**Uncharacterized protein (SLC25A39) in Gallus gallus**

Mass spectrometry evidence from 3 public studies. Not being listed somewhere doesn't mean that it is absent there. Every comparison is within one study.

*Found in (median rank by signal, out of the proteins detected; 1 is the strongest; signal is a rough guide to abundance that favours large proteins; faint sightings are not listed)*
• chondrogenic micromass culture  no. 3300 of 5900 (1 study)
• brain  no. 4000 of 6300 (1 study)

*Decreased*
• day 15 vs day 1 of chondrogenic culture [chondrogenic micromass cultures from chicken embryonic limb bud chondroprogenitor cells]: 1.5x (n=3)

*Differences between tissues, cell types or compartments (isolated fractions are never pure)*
• migrasomes (trypsin) vs cell body [Gallus gallus embryo cells]: 2.1x higher (n=2)